# Trypanosoma cruzi Tc00.1047053509917.19 – Retrotransposon hot spot (RHS) protein, putative [Q4CRM5]

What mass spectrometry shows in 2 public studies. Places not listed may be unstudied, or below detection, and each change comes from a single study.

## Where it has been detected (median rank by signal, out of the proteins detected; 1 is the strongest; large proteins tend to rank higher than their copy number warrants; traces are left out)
* epimastigotes | no. 240 of 7500 (1 study)
* trypomastigotes | no. 300 of 3400 (1 study)
* amastigotes | no. 360 of 4700 (1 study)
* cultured cells | no. 1000 of 1900 (1 study)